# Mus musculus Fem1b, Protein fem-1 homolog B [Q9Z2G0]

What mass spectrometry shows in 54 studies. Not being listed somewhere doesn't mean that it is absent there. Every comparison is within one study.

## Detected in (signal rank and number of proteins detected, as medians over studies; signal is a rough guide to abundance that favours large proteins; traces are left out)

* subcutaneous adipose tissue; #1000 of 8700 (1 study)
* MIN6 cells; #1100 of 8300 (1 study)
* visceral adipose tissue; #1200 of 8700 (1 study)
* B16-F10 cells; #2400 of 7400 (1 study)
* embryo head; #2800 of 7400 (1 study)
* NSC-34 cells; #2800 of 6300 (1 study)
* cerebral cortex; #2500 of 4900 (2 studies, 1100 to 4000)
* N9 microglia; #2900 of 6300 (1 study)
* mini-oocytes; #3100 of 6000 (1 study)
* lung adenocarcinoma cells; #3000 of 5500 (1 study)
* cortical astrocytes; #3500 of 6500 (1 study)
* small cell lung cancer cells; #3500 of 5700 (1 study)
* activated CD4+ T cells; #3200 of 4800 (1 study)
* J774A.1 cells; #3600 of 5900 (1 study)
* spinal cord stem cell cultures; #3300 of 4900 (1 study)
* brain; #3900 of 6900 (3 studies, 2000 to 5100)
* iKras PDAC cells; #3400 of 5100 (1 study)
* anterior presomitic mesoderm; #4200 of 7500 (1 study)
* primary neurons; #4700 of 9200 (1 study)
* embryonic fibroblasts; #4500 of 8000 (6 studies, 3800 to 5800)
* somites; #4400 of 7500 (1 study)
* embryo; #3800 of 5700 (1 study)
* hippocampus; #4200 of 6900 (2 studies, 4100 to 4400)
* activated B cells; #4500 of 7800 (2 studies, 4400 to 4600)
* posterior presomitic mesoderm; #4400 of 7400 (1 study)
* embryonic stem cells; #4500 of 7700 (2 studies, 3900 to 5100)
* ML-1 cells; #4500 of 7100 (1 study)
* blood progenitor cells; #4900 of 8300 (1 study)
* NIH-3T3 cells; #4500 of 6800 (1 study)
* Hepa 1-6 cells; #4800 of 7800 (1 study)
* glomeruli; #5500 of 9700 (1 study)
* CD8+ T cells; #5000 of 7700 (3 studies, 4700 to 5000)
* striatum; #5400 of 8800 (1 study)
* retina; #4900 of 7300 (1 study)
* hippocampal neurons; #5200 of 8000 (1 study)
* podocytes; #5100 of 7400 (1 study)
* kidney; #6100 of 11000 (1 study)
* liver; #5200 of 7400 (3 studies, 4800 to 7100)
* IMG microglial cells; #5400 of 8100 (1 study)
* hepatoma cells; #5700 of 8600 (1 study)

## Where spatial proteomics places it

* cytoplasm; liver

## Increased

* primary B cells from mouse lymph nodes; activated vs naive: quantified only in Activated control (n=3)
* CD19+ B cells sorted from lymph nodes of adult C57BL/6 mice; LPS and IL-4 (24 h) vs naive: 41-fold (n=3)
* B cells purified from lymph nodes of adult C57BL/6 mice; anti-CD40 + IL-4 (40 h) vs naive: 12-fold (n=3)
* B cells purified from lymph nodes of adult C57BL/6 mice; anti-IgM (40 h) vs naive: 17-fold (n=3)
* B cells purified from lymph nodes of adult C57BL/6 mice; anti-IgM + anti-CD40 (40 h) vs naive: 26-fold (n=3)
* B cells purified from lymph nodes of adult C57BL/6 mice; anti-IgM + anti-CD40 + IL-4 (40 h) vs naive: 21-fold (n=3)
* B cells purified from lymph nodes of adult C57BL/6 mice; anti-IgM + IL-4 (40 h) vs naive: 18-fold (n=3)
* cytoplasmic fraction of bone marrow cells from INR leukemic mice co-cultured with bone marrow endothelial cells; Compound 27 Elovl1 inhibitor (5 days) vs vehicle: 1.8-fold (n=3)
* primary CD4+ T cells from mice transduced with an empty vector; CD3/CD28 activation for 24 h vs non-stimulated, empty vector: 2.1-fold (n=4)
* primary CD4+ T cells from mice transduced with an empty vector; CD3/CD28 activation for 48 h vs non-stimulated, empty vector: 2-fold (n=4)
* CD8+ T cells from wild-type mice; CD3/CD28 stimulation for 48 h vs not stimulated, Foxk1 knockout: 2.3-fold (n=4)
* mouse embryonic stem cells (E14TG2a) differentiated towards epiblast-like cells; 24 h of epiblast-like cell induction vs untreated: 2-fold (n=4)
* mouse embryonic stem cells (E14TG2a) differentiated towards epiblast-like cells; 48 h of epiblast-like cell induction vs untreated: 1.9-fold (n=4)
* mouse embryonic stem cells (E14TG2a) differentiated towards epiblast-like cells; 72 h of epiblast-like cell induction vs untreated: 3.5-fold (n=4)
* mouse embryonic stem cell-derived gastruloids; 72 h vs 0 h: 1.9-fold (n=3)
* kidney of male mice; ischemia-reperfusion injury vs sham, both on methionine-deprived diet: 1.6-fold (n=3)

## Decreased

* in vitro activated cytotoxic T lymphocytes from mouse, maintained in IL-2; cycloheximide vs none, during 4.5 h anti-CD3 restimulation, Usp30 knockout: 3.6-fold (n=4)
* mouse embryonic fibroblasts with non-phosphorylatable eIF2α (S51A, A/A); 200 nM halofuginone (5 h) vs untreated, in eIF2α A/A cells: 1.3-fold (n=2)
* livers of adult female mice after 24 h fasting; hepatocyte Tsc1 knockout vs wild type: 1.5-fold (n=4)
* livers of adult female mice after 24 h fasting; hepatocyte Tsc1 knockout with RagA GTP vs wild type: 1.8-fold (n=4)
* spleen of C57BL/6J mice; 4 weeks vs 1 week of age: 1.7-fold (n=10)